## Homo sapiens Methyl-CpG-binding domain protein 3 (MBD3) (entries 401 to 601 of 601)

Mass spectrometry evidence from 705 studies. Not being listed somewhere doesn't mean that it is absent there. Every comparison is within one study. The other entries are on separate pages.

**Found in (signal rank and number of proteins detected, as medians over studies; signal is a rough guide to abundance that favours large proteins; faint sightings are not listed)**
* KM12C cells: no. 4400 of 6800 (1 study)
* liver endothelial cells: no. 5000 of 8400 (1 study)
* cardiac endothelial cells: no. 5000 of 8400 (1 study)
* ovarian tumor: no. 5000 of 8100 (2 studies, 4000 to 5900)
* prefrontal cortex: no. 5100 of 8500 (1 study)
* HaCaT cells: no. 5100 of 8400 (3 studies, 3600 to 6600)
* brain: no. 4400 of 6300 (1 study)
* lung: no. 5500 of 9800 (2 studies, 5400 to 5600)
* A549-hACE2 cells (Homo sapiens with Severe acute respiratory syndrome coronavirus 2): no. 4600 of 6700 (1 study)
* endothelial colony forming cells: no. 5200 of 8300 (1 study)
* THP-1 macrophages (Homo sapiens with Vaccinia virus): no. 4800 of 7200 (1 study)
* articular chondrocytes: no. 5000 of 7200 (1 study)
* blood outgrowth endothelial cells: no. 5500 of 8300 (1 study)
* colorectal tumor: no. 6900 of 10000 (1 study)

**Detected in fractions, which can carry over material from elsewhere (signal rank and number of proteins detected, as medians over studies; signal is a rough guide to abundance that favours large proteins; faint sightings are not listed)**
* naive pluripotent stem cells, chromatin: no. 280 of 5600 (1 study)
* HEK293F cells, nucleus: no. 600 of 5100 (1 study)
* HEK293 cells, chromatin: no. 810 of 4500 (1 study)
* KBM-7 cells, chromatin: no. 860 of 3200 (1 study)
* MDA-MB-231 cells, nucleus: no. 1300 of 4600 (1 study)

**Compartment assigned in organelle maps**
* nucleus: NCI-H1568 cells, NCI-H1975 cells, NCI-H727 cells, U2OS cells, HEK293 cells, iNeurons
* chromatin: U2OS cells, A549 cells
* nucleosol: HCC827 cells, MCF7 cells

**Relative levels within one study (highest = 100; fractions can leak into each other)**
* bone cancer cell lines 100, autonomic ganglia cancer cell lines 97, haematopoietic and lymphoid cancer cell lines 92, endometrium cancer cell lines 89, down to thyroid cancer cells 23
* embryoid bodies 100, induced pluripotent stem cells 72, foreskin fibroblasts 40
* embryonic stem cells 100, embryoid bodies 94, foreskin fibroblasts 55
* Kasumi-1 cells 100, RS4;11 cells 99, U-937 cells 99, EOL-1 cells 97, down to SD-1 cells 43
* A375 cells 100, SH-4 cells 72, RPMI-7951 cells 68, SK-MEL-3 cells 53, down to SK-MEL-1 cells 45
* induced pluripotent stem cells 100, HUVEC 22, iPSC-derived endothelial cells 21
* HEK293T cells 100, Jurkat cells 99, SK-N-AS cells 61, CAL-33 cells 50
* Hep3B cells 100, Huh7 cells 77, PH5CH hepatocytes 77, HuH-6 cells 62, down to SNU-387 cells 21
* K562 cells 100, Jurkat cells 94, NCI-H1975 cells 86, SK-MEL-147 cells 85, down to NCI-H2030 cells 42
* MIA PaCa-2 cells 100, HPAC cells 73, SW1990 cells 56, PANC-1 cells 49, down to Panc 10.05 cells 5
* PH5CM-LTb1 cells 100, Hep3B cells 92, PH5CH-LTm cells 79, Huh7 cells 71, down to SNU-387 cells 19
* fractions of neural stem cells: nucleus 100, whole 27, cytosol 10
* fractions of HEK293T cells: microsomes 100, whole 99, REEP5-positive ER membrane vesicles 54

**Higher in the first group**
* human A375 melanoma cells; gemcitabine (20 nM, 24 h) vs untreated: 1.5-fold (n=3)
* primary human brain astrocytes cultured from healthy cortical tissue; SARS-CoV-2 infection vs mock: 1.4-fold (n=3)
* primary human brain astrocytes cultured from healthy cortical tissue; HIV-1 and SARS-CoV-2 co-infection vs mock: 1.6-fold (n=3)
* primary B cells isolated from human peripheral blood and cultured; EBV infection (2 days) vs uninfected: 1.6-fold (n=3)
* primary B cells isolated from human peripheral blood and cultured; EBV infection (4 days) vs uninfected: 2-fold (n=3)
* primary B cells isolated from human peripheral blood and cultured; EBV infection (7 days) vs uninfected: 1.8-fold (n=3)
* embryoid bodies differentiated from human hi12 iPSCs vs human hi12 induced pluripotent stem cells; embryoid bodies vs iPSCs: 1.4-fold (n=3)
* human EW-7 Ewing sarcoma cells with doxycycline-inducible EWSR1-FLI1 shRNA; doxycycline-induced EWSR1-FLI1 knockdown vs untreated: 2.4-fold (n=3)
* crude chromatin fraction of human HEK293 cells; heat shock vs control: 2.2-fold (n=3)
* crude chromatin fraction of human HEK293 cells; heat shock followed by recovery vs control: 1.8-fold (n=3)
* human induced pluripotent stem cells 201B7 vs human dermal fibroblasts HDF1388 in culture; iPSC 201B7 vs parental dermal fibroblasts: 6.3-fold (n=3)
* human Ff-I01 iPSCs differentiated into hepatocyte-like cells in 2D culture; day 7 of differentiation vs day 0 iPSCs: 1.8-fold (n=3)
* early-stage non-small cell lung cancer tumours; large cell neuroendocrine carcinoma vs adenocarcinoma: 1.8-fold (n=10)
* primary human myotubes differentiated in culture from skeletal muscle myoblasts in serum-free medium; day 10 vs day 1 of differentiation, with IGF1: 5-fold (n=4)
* human induced pluripotent stem cell-derived retinal pigment epithelium monolayers; 48 h after enzymatic dissociation vs undissociated monolayer: 1.3-fold (n=3)
* human thymus tissue; type B3 thymoma vs type A thymoma: 2.9-fold (n=5)

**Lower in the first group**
* human 1BR3-hTERT immortalized fibroblasts; 6 Gy irradiation (48 h) vs untreated, in PBRM1 knockout cells: 2.1-fold (n=2)
* human A431 epidermoid carcinoma cells; gefitinib (48 h) vs untreated, both with control siRNA: 1.3-fold (n=3)
* human A549 lung adenocarcinoma cells; dexamethasone (1 µM, 48 h) vs untreated: 4-fold (n=4)
* human BT474 breast cancer cells; 20 µM E2 vs untreated: 2-fold (n=4)
* human CD4+ T cells infected in vitro with wild-type HIV-1; tazemetostat vs DMSO, wild-type HIV-1 infection: 2.5-fold (n=6)
* human cerebral organoids derived from stem cells; day 120 vs day 0 of differentiation: 1.5-fold (n=4)
* differentiated epithelial cells of human colon organoids grown in vitro vs stem cells of human colon organoids grown in vitro; differentiated cells vs stem cells: 2-fold (n=3)
* goblet cells of human colon organoids grown in vitro vs stem cells of human colon organoids grown in vitro; goblet cells vs stem cells: 1.5-fold (n=3)
* 10-week cortical organoids differentiated from human induced pluripotent stem cells vs human induced pluripotent stem cells (UCLiOO017-A-1 line); cortical organoids (IDMA medium) vs undifferentiated iPSCs: 1.7-fold (n=3)
* patient-derived GNS166 glioma stem cells cultured as adherent neural stem cell cultures; 5 µM FRB44 vs untreated: 5.2-fold (n=4)
* patient-derived GNS166 glioma stem cells cultured as adherent neural stem cell cultures; 5 µM FRB56 vs untreated: 3.1-fold (n=4)
* human HFFF-TERT telomerase-immortalised foreskin fibroblasts; MVA infection with cytosine arabinoside (18 h) vs mock-infected: 1.4-fold (n=2)
* human HL-60 clone 15 cells; sodium butyrate (0.5 mM, 5 days) vs undifferentiated: 1.6-fold (n=4)
* human HL-60 clone 15 cells; sodium butyrate plus IL-5 (5 days) vs undifferentiated: 2-fold (n=4)
* human HT-1080 fibrosarcoma cells; miR-940 overexpression vs control pre-miR transfection: 1.9-fold (n=4)
* human imBMEP-A immortalized bone marrow erythroid progenitor cells; day 7 vs day 0 of differentiation: 8.1-fold (n=8)
* NP-40-insoluble fraction of human IMR90 lung fibroblasts; replicative senescent vs proliferative, both ATP-supplemented: 1.6-fold (n=4)
* total lysate of human IMR90 lung fibroblasts; replicative senescent vs proliferative: 1.7-fold (n=4)
* proliferative early-passage human IMR90 lung fibroblasts; Inflachromene (5 days) vs untreated: 1.7-fold (n=3)
* proliferative early-passage human IMR90 lung fibroblasts; serum starvation (0.01% FBS, 1 day) vs complete medium: 2-fold (n=3)
* human IMR90 lung fibroblasts; replicative senescence vs proliferative cells: 1.6-fold (n=4)
* induced hepatocytes differentiated from human iPSCs in culture vs human induced pluripotent stem cells; induced hepatocytes vs iPSCs, both control: 2.3-fold (n=5)
* human hiPSC-derived Ngn2-induced neurons vs human hiPSCs; Ngn2-induced neurons (18 days) vs hiPSCs: 1.7-fold (n=2)
* human iPSC-derived NGN2-induced glial-free excitatory neurons (igNeurons) differentiated from iPSCs; 9 days of differentiation vs undifferentiated iPSCs: 2.4-fold (n=3)
* human iPSC-derived NGN2-induced glial-free excitatory neurons (igNeurons) differentiated from iPSCs; day 40 neurons vs undifferentiated iPSCs: quantified only in iPSC day 0 (n=3)
* human iPSC-derived cells carrying doxycycline-inducible NGN2, cultured feeder-free; day 7 of neuronal induction vs undifferentiated iPSCs: 1.5-fold (n=3)
* human iPSC-derived cells carrying doxycycline-inducible NGN2, cultured feeder-free; day 14 of neuronal induction vs undifferentiated iPSCs: 1.7-fold (n=3)
* human iPSC-derived cardiomyocytes; day 60 vs day 5 of maturation, wild type: 3.5-fold (n=3)
* human iPSC-derived endothelial cells vs human induced pluripotent stem cells; iPSC-derived endothelial cells (day 21) vs undifferentiated iPSCs: 4.5-fold (n=3)
* human induced pluripotent stem cells differentiated into keratinocytes in culture; day 17 of differentiation vs day 0: 3.9-fold (n=5)
* human KOLF2.1J iPSCs differentiated into neurons in culture; day 10 of neuronal differentiation vs undifferentiated iPSCs: 2.3-fold (n=5)
* human KOLF2.1J iPSCs differentiated into neurons in culture; day 14 of neuronal differentiation vs undifferentiated iPSCs: 2.7-fold (n=5)
* human KOLF2.1J iPSCs differentiated into neurons in culture; day 21 of neuronal differentiation vs undifferentiated iPSCs: 2.8-fold (n=5)
* human KOLF2.1J iPSCs differentiated into neurons in culture; day 28 of neuronal differentiation vs undifferentiated iPSCs: 4.7-fold (n=5)
* human Ff-I01 iPSCs differentiated into hepatocyte-like cells in 2D culture; day 13 of differentiation vs day 0 iPSCs: 1.4-fold (n=3)
* human Ff-I01 iPSCs differentiated into hepatocyte-like cells in 2D culture; day 17 of differentiation vs day 0 iPSCs: 1.7-fold (n=2)
* human Ff-I01 iPSCs differentiated into hepatocyte-like cells in 2D culture; day 21 of differentiation vs day 0 iPSCs: 2.1-fold (n=3)
* human jejunal enteroids derived from adult stem cells; apical-out suspension culture vs Matrigel culture, both in differentiation medium for 6 days: quantified only in Matrigel enteroids (n=4)
* human JMSU1 bladder cancer cells; erdafitinib-resistant vs parental: 1.6-fold (n=3)
* human K562 cells with SNORD91A gene inactivated; PMA vs untreated, in SNORD91A-inactivated cells: 1.7-fold (n=4)
* NP-40-soluble proteins of human K562 cells; heat shock (0 h recovery) vs mock shock: 1.5-fold (n=3)
* NP-40-soluble proteins of human K562 cells; heat shock (2 h recovery) vs mock shock: 1.4-fold (n=3)
* human K562 chronic myeloid leukemia cells and their imatinib-resistant derivative ImR; imatinib-resistant ImR vs parental K562, both drug-free: 1.7-fold (n=4)
* immortalized human KM155C25 skeletal muscle satellite cells; differentiation day 1 (24 h) vs proliferating myoblasts (day -1): 1.4-fold (n=3)
* human LNCaP cells grown in charcoal-stripped serum medium; 10 nM R1881 vs ethanol vehicle: 2.1-fold (n=3)
* human LUHMES cells differentiated towards neurons in culture; day 15 of differentiation vs day 0, wild type: 1.7-fold (n=3)
* human MCF7 breast cancer cells; STARD7 shRNA knockdown vs control shRNA: 2.6-fold (n=3)
* human MCF7 breast cancer cells; long-term estrogen-deprived (LTED) vs parental, both serum-starved and unstimulated: 1.7-fold (n=3)
* human MCF7 breast cancer cells; long-term estrogen deprivation vs parental regular medium: 1.6-fold (n=3)
* human MDA-MB-231 breast cancer cells; palbociclib (7 days) vs DMSO, in serum-containing medium: 3-fold (n=2)
* human MDA-MB-231 breast cancer cells; palbociclib (7 days) vs DMSO, serum-free medium for the last 24 h: 2.7-fold (n=3)
* human MM.1S multiple myeloma cells; YKL-06-102 (24 h) vs DMSO: 1.4-fold (n=2)
* human OMM2.5 uveal melanoma cells expressing Cas9 with a doxycycline-inducible CDS2 sgRNA; doxycycline-induced CDS2 knockout vs DMSO vehicle: 1.5-fold (n=3)
* human high-grade serous ovarian cancer cells; MEK inhibitor (72 h) vs DMSO: 3.6-fold (n=3)
* human pancreatic ductal adenocarcinoma cells; JWJ-01-306 (5 days) vs DMSO: 1.5-fold (n=3)
* pancreatic cells differentiated in vitro from human embryonic stem cell line HUES8; day 59 duct-like organoids vs day 13 pancreatic progenitors: 1.6-fold (n=3)
* human PC3 cells; compound T (48 h) vs DMSO: 1.5-fold (n=3)
* human ReNcell neural stem cells differentiated into neurons; day 8 vs day 0 of neuronal induction, 2D culture: 1.5-fold (n=2)
* human ReNcell neural stem cells differentiated into neurons; day 18 vs day 0 of neuronal induction, 2D culture: 1.6-fold (n=2)
* human ReNcell neural stem cells differentiated into neurons; day 8 vs day 0 of neuronal induction, 3D culture: 1.4-fold (n=2)
* human ReNcell neural stem cells differentiated into neurons; day 18 vs day 0 of neuronal induction, 3D culture: 1.5-fold (n=2)
* in vitro differentiated human SGBS adipocytes; 10 µM TBBPA vs DMSO (8 days): 2.1-fold (n=4)
* human SH-SY5Y neuroblastoma cells; FT671 vs DMSO, undifferentiated: 1.9-fold (n=3)
* human SH-SY5Y neuroblastoma cells; retinoic acid in 10% FBS for 6 days vs undifferentiated: 1.6-fold (n=3)
* human SH-SY5Y neuroblastoma cells; retinoic acid then retinoic acid plus TPA in 10% FBS for 6 days vs undifferentiated: 1.7-fold (n=3)
* human SH-SY5Y neuroblastoma cells; retinoic acid in 3% FBS for 6 days vs undifferentiated: 1.8-fold (n=3)
* human SH-SY5Y neuroblastoma cells; retinoic acid then retinoic acid plus TPA in 3% FBS for 6 days vs undifferentiated: 1.8-fold (n=3)
* human SH-SY5Y neuroblastoma cells; differentiation for 10 days vs undifferentiated, wild type: 1.9-fold (n=3)
* human SUM159 breast cancer cells; MZ1-resistant vs parental: 1.6-fold (n=4)
* human THP-1 cells; Semliki Forest virus infection vs mock: 2-fold (n=4)
* PMA-differentiated human THP-1 macrophages vs human THP-1 cells; PMA-differentiated M0 macrophages vs undifferentiated THP-1 monocytes: 2-fold (n=3)
* chromatin fraction of human U2OS cells; H2O2 (20 min) vs untreated: 1.9-fold (n=4)
* human U937 promonocytic cells; DON plus prostratin vs untreated: 1.4-fold (n=3)
* human WI-38 fibroblast cells; aging vs control: 3.4-fold

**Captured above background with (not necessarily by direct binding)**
* streptavidin pull-downs of biotinylated proteins from human AD-293 cells transiently expressing BirA* fusions, grown with biotin; BirA*-TLK2 pull-down vs BirA* alone: 3.5-fold (n=9)
* StcE E447D mucin pull-downs from human Capan-2 pancreatic cancer cell lysate vs human Capan-2 pancreatic cancer cell lysate; StcE E447D pull-down vs unenriched lysate: 19-fold (n=3)
* BioID streptavidin pull-downs of BirA*-GR from human Flp-In T-REx 293 cells vs streptavidin pull-downs of BirA* control from human Flp-In T-REx 293 cells; BirA*-GR pull-down vs BirA* alone, both with dexamethasone: 3.5-fold (n=2)
* nuclear extracts of human FU-UR-1 renal cell carcinoma cells; anti-ASPSCR1 IP vs control IgG IP: 3.6-fold (n=2)
* chromatin immunoprecipitates from doxycycline-induced human H9-TCF7L1 embryonic stem cells; anti-FLAG (FLAG-TCF7L1) pull-down vs IgG control: 15-fold (n=3)
* anti-FLAG pull-downs from human HAP1 cells; HDAC1-FLAG pull-down vs control pull-down: 3900-fold (n=3)
* anti-HA pull-downs from formaldehyde-crosslinked human HAP1 cells; SRBD1-HA pull-down vs parental cells without HA tag: 2-fold (n=4)
* immunoprecipitates from human HCT116 colon carcinoma cells; anti-p62 immunoprecipitation vs IgG control, trisomy 13 cells with bafilomycin A1: quantified only in 13/3 p62 BafA1 (n=4)
* streptavidin pull-downs of biotinylated proteins from human HEK293 cells expressing BioID2 fusions; nsp1-BioID2 pull-down vs BioID2-HA control pull-down: quantified only in nsp1-BioID2 (n=2)
* tandem affinity purifications from human HEK Flp-In cells; INTS13 C-terminal deletion pull-down vs GFP control, heat stress: 4-fold (n=4)
* streptavidin pull-downs from human HEK293 cells; tLT330-BirA*Flag pull-down vs BirA*Flag alone: 3.8-fold (n=3)
* GFP-Trap pull-downs from nuclear-enriched extracts of human HEK293 Flp-In T-REx cells; eGFP-FAN1 pull-down vs parental cells without GFP-FAN1: 4.4-fold (n=4)
* streptavidin pull-downs from human HEK293T cells transiently expressing BirA* fusion proteins; HDAC1-BirA* pull-down vs BirA*-NLS: 7.9-fold (n=3)
* anti-FLAG pull-downs from human HEK293T cells; FLAG-Nup50 (aa 1-120) pull-down vs empty vector: 5.6-fold (n=3)
* anti-GFP chromatin pull-downs from human HEK293T cells with doxycycline-induced GFP-tagged protein; ZBTB7A-GFP pull-down vs GFP alone: quantified only in ZBTB7A-GFP (n=2)
* anti-FLAG pull-downs from human HEK293T cells expressing dCas9 and a CXCR4-targeting gRNA; MCP-HSF1-VIRF2 pull-down vs unfused MCP pull-down: quantified only in HSF1-VIRF2 (n=4)
* anti-FLAG pull-downs from human HEK293T cells expressing dCas9 and a CXCR4-targeting gRNA; MCP-VIRF2-HSF1 pull-down vs unfused MCP pull-down: quantified only in VIRF2-HSF1 (n=4)
* anti-FLAG pull-downs from human HEK293T cells expressing dCas9 and a CXCR4-targeting gRNA; MCP-MLLx3-HSF1 pull-down vs unfused MCP pull-down: quantified only in MLLx3-HSF1 (n=4)
* anti-FLAG pull-downs from human HEK293T cells expressing dCas9 and a CXCR4-targeting gRNA; MCP-BEL1-VP16x2 pull-down vs unfused MCP pull-down: quantified only in BEL1-VP16x2 (n=4); this study has 3 more such comparisons
* anti-FLAG pull-downs from nuclear extract of human induced pluripotent stem cells; MBD3-3xFLAG pull-down vs untagged control pull-down: 1600-fold (n=3)
* anti-GATA4 pull-downs from nuclear extracts of human iPSC-derived cardiac progenitors; anti-GATA4 pull-down from wild-type vs GATA4-knockout cells: 11-fold (n=3)
* streptavidin pull-downs of biotinylated proteins from human RKO cells expressing TurboID-TRIM52 vs streptavidin pull-downs of biotinylated proteins from human RKO cells expressing TurboID-EGFP; TurboID-TRIM52 pull-down vs TurboID-EGFP pull-down, both untreated: 3.1-fold (n=3)
* anti-GFP pull-downs from human U2OS (FRT) XPC-knockout cells expressing GFP-tagged proteins; XPC-GFP pull-down vs GFP-NLS pull-down, both UV-C irradiated: quantified only in XPC, UV (n=4)
* streptavidin pull-downs from human U2OS Flp-In T-REx cells expressing TurboID fusions, induced with tetracycline for 24 h; TurboID-TAp53β pull-down vs TurboID alone: 3.7-fold (n=3)
* streptavidin pull-downs from human U2OS Flp-In T-REx cells expressing TurboID fusions, induced with tetracycline for 24 h; TurboID-Δ133p53α pull-down vs TurboID alone: 2.3-fold (n=3)
* streptavidin pull-downs from human U2OS Flp-In T-REx cells expressing TurboID fusions, induced with tetracycline for 24 h; TurboID-Δ133p53β pull-down vs TurboID alone: 2.1-fold (n=3)
* RIME chromatin pull-downs from human VCaP cells; SUMO2/3 pull-down vs IgG control pull-down, vehicle-treated: quantified only in SUMO DMSO vehicle (n=3)

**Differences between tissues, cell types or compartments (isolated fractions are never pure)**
* Homo sapiens; embryonal carcinoma cells vs foreskin fibroblasts: quantified only in EC cells (n=3)
* Homo sapiens; cancer-associated fibroblasts vs cancer cell lines: 2.3-fold lower (n=3)
* Homo sapiens CD4+ T cells; nucleus vs cytosol, resting cells: 4.1-fold higher (n=3)
* Homo sapiens; embryonic stem cells vs foreskin fibroblasts: quantified only in hESCs (n=3)
* Homo sapiens; fibroblasts vs iPSCs: 1.8-fold lower (n=3)
* Homo sapiens; foreskin fibroblasts vs H9 embryonic stem cells: 1.5-fold lower (n=3)
* Homo sapiens; foreskin fibroblasts vs HS980 embryonic stem cells: 1.8-fold lower (n=3)
* Homo sapiens foreskin fibroblasts; nuclear vs cytoplasmic fraction, mock-infected: quantified only in Nucleus mock (n=3)
* Homo sapiens; immortalized HCMEC/D3 cells vs primary HBMVEC: 1.5-fold higher (n=3)
* Homo sapiens HEK293F cells; nuclear fraction vs cytoplasmic fraction: 12-fold higher (n=4)
* Homo sapiens; HepG2 cells vs PH5CH hepatocytes: 2.1-fold lower (n=3)
* Homo sapiens; HLE cells vs PH5CH hepatocytes: 2-fold lower (n=3)
* Homo sapiens; HUVECs vs iPSCs: 4.6-fold lower (n=3)
* Homo sapiens iPSC-derived cortical neurons; neurites vs somata, wild-type ZNF804A: 1.9-fold lower (n=5)
* Homo sapiens; KURAMOCHI vs CAOV3 cells: 1.5-fold higher (n=6)
* sorted cells of the IDH1-mutant astrocytoma-derived line LGG275 after growth factor withdrawal; CD44-negative GLAST-negative oligodendrocyte-like cells vs CD44-positive GLAST-positive astrocyte-like cells: 1.6-fold higher (n=3)
* human neural stem cells; nucleus vs whole cell input: 3.5-fold higher (n=4)
* human neural stem cells; nucleus vs cytosol: 8.7-fold higher (n=4)
* Homo sapiens; hSYN1::dTomato+ neurons vs SOX2::EGFP+ progenitors at day 40: 1.4-fold lower (n=3)
* Homo sapiens; SCC-25 cells vs HSC-6 cells: 2.2-fold lower (n=3)
* Homo sapiens; whole adipose tissue vs stromal vascular fraction: 2.8-fold higher (n=7)

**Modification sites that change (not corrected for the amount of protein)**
* K90 acetylation (O95983): human HAP1 cells; MS-275 (3 µM, 24 h) vs untreated: 1.4-fold higher (n=3)
* S144 phosphorylation (O95983): human HaCaT cells; 10% serum (10 min) vs untreated: 14-fold higher (n=4)
* S37 phosphorylation (O95983): human BL-2 Burkitt lymphoma cells; 30 min anti-IgM stimulation vs unstimulated, both with DMSO solvent: 2.7-fold lower (n=2)
* S37 phosphorylation (O95983): human pancreatic ductal adenocarcinoma cells; copanlisib (24 h) vs vehicle control (24 h): 2.1-fold lower (n=3)
* S37 phosphorylation (O95983): human pancreatic ductal adenocarcinoma cells; copanlisib plus subasumstat (24 h) vs vehicle control (24 h): 1.8-fold lower (n=3)
* S37 phosphorylation (O95983): human pluripotent stem cells differentiating into cerebral organoids; 8 days vs 0 min of differentiation: 1.4-fold lower (n=4)
* S37 phosphorylation (O95983): human SU-DHL-4 cells; additional 10% serum (10 min) vs untreated: 18-fold lower (n=4)
* S56 phosphorylation (O95983): human A549 cells; HBSS starvation (1 h) vs fed DMEM: 3.2-fold higher (n=6)
* S56 phosphorylation (O95983): human BL-2 Burkitt lymphoma cells; 30 min anti-IgM stimulation vs unstimulated, both with DMSO solvent: 1.9-fold lower (n=2)
* S56 phosphorylation (O95983): human BT-474 cells; 10% serum (10 min) vs untreated: 3.1-fold lower (n=4)
* S56 phosphorylation (O95983): human PANC-1 pancreatic carcinoma cells; vvDD-IL2 vaccinia virus infection vs mock: 2.1-fold lower (n=4)
* S56 phosphorylation (O95983): human retinal pigment epithelial cells; USP7 inhibitor (2 h) vs untreated: 1.5-fold higher (n=3)
* S56 phosphorylation (O95983): human retinal pigment epithelial cells; USP7 inhibitor (4 h) vs untreated: 2.3-fold higher (n=2)
* S56 phosphorylation (O95983): human retinal pigment epithelial cells; okadaic acid vs untreated: 3.1-fold higher (n=3)
* S60 phosphorylation (O95983): human RPE-1 retinal pigment epithelial cells; DYRK1A(WT)-SFB overexpression vs parental: 1.3-fold lower (n=4)
* S85 phosphorylation (O95983): human 5637 bladder cancer cells; hypoxia and glucose deprivation vs normoxia and glucose-replete: 2.4-fold lower (n=3)
* S85 phosphorylation (O95983): human NCI-H358 lung cancer cells; MRTX1257 (24 h) vs DMSO: 1.9-fold lower (n=4)
* S85 phosphorylation (O95983): human MIA PaCa-2 pancreatic cancer cells; MRTX1257 (24 h) vs DMSO: 1.4-fold lower (n=4)
* S85 phosphorylation (O95983): human OVCAR5 ovarian cancer cells; cisplatin for 24 h vs untreated, V5 control cells: quantified only in V5 untreated (n=4)
* S85 phosphorylation (O95983): human retinal pigment epithelial cells; USP7 inhibitor (4 h) vs untreated: 1.4-fold lower (n=2)
* S85 phosphorylation (O95983): human retinal pigment epithelial cells; okadaic acid vs untreated: 2.4-fold higher (n=3)
* S85 phosphorylation (O95983): human RMS559 rhabdomyosarcoma cells (FGFR4 V550L); LY2874455 (100 nM) vs FGF1 (100 ng/ml): 3.6-fold lower (n=3)
* S85 phosphorylation (O95983): human RPE-1 retinal pigment epithelial cells; DYRK1A(WT)-SFB overexpression vs parental: 2.1-fold lower (n=4)
* S85 phosphorylation (O95983): human RPE-1 retinal pigment epithelial cells; kinase-dead DYRK1A(K188R)-SFB vs wild-type DYRK1A-SFB overexpression: 2.4-fold higher (n=4)
* S85 phosphorylation (O95983): human pluripotent stem cells differentiating into cerebral organoids; 4 days vs 0 min of differentiation: 1.5-fold lower (n=4)
* S85 phosphorylation (O95983): human pluripotent stem cells differentiating into cerebral organoids; 8 days vs 0 min of differentiation: 1.7-fold lower (n=4)
* S86 phosphorylation (O95983): human pluripotent stem cells differentiating into cerebral organoids; 4 days vs 0 min of differentiation: 1.4-fold lower (n=4)
* S86 phosphorylation (O95983): human pluripotent stem cells differentiating into cerebral organoids; 8 days vs 0 min of differentiation: 1.5-fold lower (n=4)